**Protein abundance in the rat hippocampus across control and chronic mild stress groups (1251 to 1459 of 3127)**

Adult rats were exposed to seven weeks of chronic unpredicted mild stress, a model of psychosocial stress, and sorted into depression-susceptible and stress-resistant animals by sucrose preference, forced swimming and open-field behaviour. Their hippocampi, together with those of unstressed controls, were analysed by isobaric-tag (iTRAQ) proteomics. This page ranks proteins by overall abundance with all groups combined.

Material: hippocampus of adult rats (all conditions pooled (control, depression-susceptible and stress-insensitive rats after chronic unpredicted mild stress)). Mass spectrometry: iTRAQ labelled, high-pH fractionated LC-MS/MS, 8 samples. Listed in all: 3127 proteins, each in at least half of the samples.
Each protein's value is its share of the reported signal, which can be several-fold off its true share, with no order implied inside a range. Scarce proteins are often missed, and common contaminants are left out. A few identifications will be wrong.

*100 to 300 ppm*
  A0A0G2K8Q8
  Acss1 (Acetyl-coenzyme A synthetase)
  Adcy9 (Adenylate cyclase type 9)
  Adpgk (ADP-dependent glucokinase)
  Agap3 (ArfGAP with GTPase domain, ankyrin repeat and PH domain 3)
  Agk (Acylglycerol kinase, mitochondrial)
  Akr7a2 (Aflatoxin B1 aldehyde reductase member 2)
  Aldh18a1
  Ampd3 (AMP deaminase 3)
  Api5 (Apoptosis inhibitor 5)
  Apmap (Adipocyte plasma membrane-associated protein)
  Apoa1 (Apolipoprotein A-I)
  Arfgef2 (Brefeldin A-inhibited guanine nucleotide-exchange protein 2)
  Arhgap35 (Rho GTPase-activating protein 35)
  Arhgef9 (Rho guanine nucleotide exchange factor 9)
  Arl3 (ADP-ribosylation factor-like protein 3)
  Arl8b (ADP-ribosylation factor-like protein 8B)
  Arrb1 (Beta-arrestin-1)
  Ass1 (Argininosuccinate synthase)
  Bzw1 (eIF5-mimic protein 2)
  Ca1 (Carbonic anhydrase 1)
  Cadm4 (Cell adhesion molecule 4)
  Camk4 (Calcium/calmodulin-dependent protein kinase type IV)
  Camkk1 (Calcium/calmodulin-dependent protein kinase kinase 1)
  Camkk2 (Calcium/calmodulin-dependent protein kinase kinase 2)
  Cask (Peripheral plasma membrane protein CASK)
  Cd200 (Cd200 molecule)
  Cdh2 (Cadherin-2)
  Cep170b (Centrosomal protein 170B)
  Cfl2 (Cofilin 2)
  Chchd6 (MICOS complex subunit Mic25)
  Chmp4b (Charged multivesicular body protein 4B)
  Cisd2 (CDGSH iron sulfur domain 2)
  Clybl (Citramalyl-CoA lyase, mitochondrial)
  Coq9 (Ubiquinone biosynthesis protein COQ9, mitochondrial)
  Cox7b (Cytochrome c oxidase subunit 7B, mitochondrial)
  Cpne7 (Copine-7)
  Csnk2a2 (Casein kinase II subunit alpha)
  Ctps
  Ctsb (Cathepsin B)
  Cyb5r1 (NADH-cytochrome b5 reductase 1)
  Cyld (Ubiquitin carboxyl-terminal hydrolase CYLD)
  Cyp46a1 (Cyp46a1 protein)
  Cyth2 (Cytohesin-2)
  Dctn3 (Dynactin 3-like 1)
  Dlgap3 (Disks large-associated protein 3)
  Dmtn (Dematin actin binding protein)
  Dnaja1 (DnaJ homolog subfamily A member 1)
  Dync1i1 (Cytoplasmic dynein 1 intermediate chain 1)
  Dynll1 (Dynein light chain 1, cytoplasmic)
  Ech1 (Delta(3,5)-Delta(2,4)-dienoyl-CoA isomerase, mitochondrial)
  Eif3h (Eukaryotic translation initiation factor 3 subunit H)
  Eif3k (Eukaryotic translation initiation factor 3 subunit K)
  Eif4g1 (Eukaryotic translation initiation factor 4 gamma 1)
  Eif4h (Eukaryotic translation initiation factor 4H)
  Elavl1 (ELAV-like protein 1)
  Elp1 (Elongator complex protein 1)
  Ephx2 (Bifunctional epoxide hydrolase 2)
  Ermn (Ermin)
  Etl4 (Enhancer trap locus 4)
  Exoc8 (Exocyst complex component 8)
  Fis1 (Mitochondrial fission 1 protein)
  Fkbp8 (Peptidyl-prolyl cis-trans isomerase FKBP8)
  Gabra1 (Gamma-aminobutyric acid receptor subunit alpha-1)
  Gabrg2 (Gamma-aminobutyric acid receptor subunit gamma-2)
  Gga3 (ADP-ribosylation factor-binding protein GGA3)
  Gk (Glycerol kinase)
  Glrx5 (Glutaredoxin-related protein 5, mitochondrial)
  Gna11 (Guanine nucleotide-binding protein subunit alpha-11)
  Gng10 (Guanine nucleotide-binding protein subunit gamma)
  Gpm6b (Neuronal membrane glycoprotein M6-b)
  Gps1 (COP9 signalosome complex subunit 1)
  Gpsm1 (G-protein-signaling modulator 1)
  Grm3 (Metabotropic glutamate receptor 3)
  Gsdme (Gasdermin E)
  Gsk3a (Glycogen synthase kinase-3 alpha)
  Gsta6 (Glutathione S-transferase A6)
  Guk1 (Guanylate kinase)
  Hdac11 (Histone deacetylase 11)
  Hdhd2 (Haloacid dehalogenase-like hydrolase domain-containing protein 2)
  Hebp1 (Heme-binding protein 1)
  Hint2 (Histidine triad nucleotide binding protein 2)
  Hmgcs2 (Hydroxymethylglutaryl-CoA synthase, mitochondrial)
  Hpx (Hemopexin)
  Hspa2 (Heat shock-related 70 kDa protein 2)
  Iars2 (Isoleucine--tRNA ligase, mitochondrial)
  Iscu (Iron-sulfur cluster assembly enzyme ISCU)
  Isyna1 (Inositol-3-phosphate synthase 1)
  Itpr1 (Inositol 1,4,5-trisphosphate-gated calcium channel ITPR1)
  Llgl1 (Lethal(2) giant larvae protein homolog 1)
  Lman2 (Lman2 protein)
  LOC681825
  LOC689499
  Lrrc59 (Leucine-rich repeat-containing protein 59)
  Ly6h (Lymphocyte antigen 6H)
  Map7d2 (MAP7 domain-containing protein 2)
  Mapre1 (Microtubule-associated protein RP/EB family member 1)
  Mark2 (Serine/threonine-protein kinase MARK2)
  Mat2b (Methionine adenosyltransferase 2 subunit beta)
  Mcu (Calcium uniporter protein)
  Mff (Mitochondrial fission factor)
  Mpp3 (MAGUK p55 subfamily member 3)
  Mpst (3-mercaptopyruvate sulfurtransferase)
  Mt-nd4 (NADH-ubiquinone oxidoreductase chain 4)
  Mt-nd5 (NADH-ubiquinone oxidoreductase chain 5)
  Mtor (Serine/threonine-protein kinase mTOR)
  Naca (Naca protein)
  Nadk2 (NAD kinase 2, mitochondrial)
  Nans (N-acetylneuraminate-9-phosphate synthase)
  Naxe (NAD(P)H-hydrate epimerase)
  Ndufa5 (NADH dehydrogenase [ubiquinone] 1 alpha subcomplex subunit 5)
  Ndufb11 (NADH dehydrogenase [ubiquinone] 1 beta subcomplex subunit 11, mitochondrial)
  Ndufb4 (NADH dehydrogenase [ubiquinone] 1 beta subcomplex subunit 4)
  Ndufs5 (NADH dehydrogenase [ubiquinone] iron-sulfur protein 5)
  Nedd8 (Ubiquitin-like protein NEDD8)
  Nfs1 (Cysteine desulfurase)
  Ngef (Ephexin-1)
  Nid1 (Nidogen 1)
  Nln (Neurolysin, mitochondrial)
  Nos1 (Nitric oxide synthase 1)
  Numa1 (Nuclear mitotic apparatus protein 1)
  Nutf2 (Nuclear transport factor 2)
  Ocrl (Inositol polyphosphate 5-phosphatase OCRL)
  Osbpl1a (Oxysterol-binding protein-related protein 1)
  Pcyox1 (Prenylcysteine oxidase 1)
  Pde10a (cAMP and cAMP-inhibited cGMP 3',5'-cyclic phosphodiesterase 10A)
  Pde6d (Retinal rod rhodopsin-sensitive cGMP 3',5'-cyclic phosphodiesterase subunit delta)
  Pdk3
  Pdpk1 (3-phosphoinositide-dependent protein kinase 1)
  Pef1 (Peflin)
  Pepd (Xaa-Pro dipeptidase)
  Pfdn2 (Prefoldin subunit 2)
  Pfdn6 (Prefoldin subunit 6)
  Pfn2 (Profilin-2)
  Pip4k2a (Phosphatidylinositol 5-phosphate 4-kinase type-2 alpha)
  Pkp4 (Plakophilin 4)
  Plaa (Phospholipase A-2-activating protein)
  Plcb4 (1-phosphatidylinositol 4,5-bisphosphate phosphodiesterase beta-4)
  Pld3 (5'-3' exonuclease PLD3)
  Plpp3 (Phospholipid phosphatase 3)
  Plppr4 (Phospholipid phosphatase-related protein type 4)
  Ppm1a (Protein phosphatase 1A)
  Prkra (Interferon-inducible double-stranded RNA-dependent protein kinase activator A)
  Psma7 (Proteasome subunit alpha type-7)
  Psmd13 (26S proteasome non-ATPase regulatory subunit 13)
  Psme1 (Proteasome activator complex subunit 1)
  Ptpn23 (Tyrosine-protein phosphatase non-receptor type 23)
  Rab8b (Ras-related protein Rab-8B)
  Rab9b (small monomeric GTPase)
  Rap2a (RCG36947)
  Rapgef4 (Rap guanine nucleotide exchange factor 4)
  Rcn1 (Reticulocalbin-1)
  Reep2 (Receptor expression-enhancing protein)
  Reep5 (Receptor expression-enhancing protein 5)
  Relch (RAB11-binding protein RELCH)
  Rgs6 (Regulator of G-protein signaling 6)
  Rhot1 (Mitochondrial Rho GTPase)
  Rpl22 (Large ribosomal subunit protein eL22)
  Rpl26 (Large ribosomal subunit protein uL24)
  Rpl27 (Large ribosomal subunit protein eL27)
  Rpl35a (Large ribosomal subunit protein eL33)
  Rps12 (Small ribosomal subunit protein eS12)
  Rps13 (Small ribosomal subunit protein uS15)
  Rps6 (Small ribosomal subunit protein eS6)
  Rps9 (Small ribosomal subunit protein uS4)
  Sar1a (small monomeric GTPase)
  Scamp3 (Secretory carrier-associated membrane protein)
  Scamp5 (Secretory carrier-associated membrane protein 5)
  Set (Protein SET)
  Sgta (Small glutamine-rich tetratricopeptide repeat-containing protein alpha)
  Sh3bgrl2 (SH3 domain-binding glutamic acid-rich-like protein)
  Sirt5 (NAD-dependent protein deacylase sirtuin-5, mitochondrial)
  Slc25a1 (Tricarboxylate transport protein, mitochondrial)
  Slc30a9
  Slc6a1 (Sodium- and chloride-dependent GABA transporter 1)
  Slc6a17 (Sodium-dependent neutral amino acid transporter SLC6A17)
  Snrpg (Small nuclear ribonucleoprotein G)
  Snx1 (Sorting nexin-1)
  Snx6 (Sorting nexin)
  Stard10 (StAR-related lipid transfer domain containing 10)
  Stoml2 (Stomatin-like protein 2, mitochondrial)
  Sub1 (Activated RNA polymerase II transcriptional coactivator p15)
  Syngr1 (Synaptogyrin-1)
  Tfam (Transcription factor A, mitochondrial)
  Tfg (TRK-fused gene protein)
  Them4 (Acyl-coenzyme A thioesterase THEM4)
  Thy1 (Thy-1 membrane glycoprotein)
  Timm44 (Mitochondrial import inner membrane translocase subunit TIM44)
  Timm8a (Mitochondrial import inner membrane translocase subunit Tim8 A)
  Timm9 (Mitochondrial import inner membrane translocase subunit Tim9)
  Tmx3 (Protein disulfide-isomerase TMX3)
  Tollip (Toll-interacting protein)
  Tpd52 (Tumor protein D52)
  Trim3 (Tripartite motif-containing protein 3)
  Tsnax (Translin-associated protein X)
  Twf1 (Twinfilin-1)
  Ube2o (Ubiquitin-conjugating enzyme E2O)
  Ubqln1 (Ubiquilin-1)
  Uchl3 (Ubiquitin carboxyl-terminal hydrolase isozyme L3)
  Uchl5 (Ubiquitin carboxyl-terminal hydrolase)
  Uqcrh (Cytochrome b-c1 complex subunit 6, mitochondrial)
  Vps13a (Vacuolar protein sorting 13 homolog A)
  Vps26a (Vacuolar protein sorting-associated protein 26A)
  Vps26b (VPS26 retromer complex component B)
  Vps53 (Vacuolar protein sorting-associated protein 53 homolog)
  Wbp2 (WW domain-binding protein 2)
  Xpnpep1 (Xaa-Pro aminopeptidase 1)
  Xpo7 (Exportin 7)
  Zwint (Outer kinetochore KNL1 complex subunit ZWINT)